## Caenorhabditis elegans let-355, RNA helicase

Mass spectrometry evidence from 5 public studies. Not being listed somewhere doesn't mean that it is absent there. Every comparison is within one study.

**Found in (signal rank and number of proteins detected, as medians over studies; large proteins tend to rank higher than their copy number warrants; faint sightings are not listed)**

* young adult: rank 2300 of 5400 (1 study)
* whole animal: rank 3300 of 5200 (2 studies, 2700 to 3900)

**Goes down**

* adult day 12 vs adult day 2, both control RNAi — whole adult Caenorhabditis elegans worms fed E. coli HT115 — 1.7× (n=5)

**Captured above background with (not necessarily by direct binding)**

* unmodified C RNA bait vs beads only — streptavidin bead pull-downs from gravid adult Caenorhabditis elegans lysate — 14× (n=3)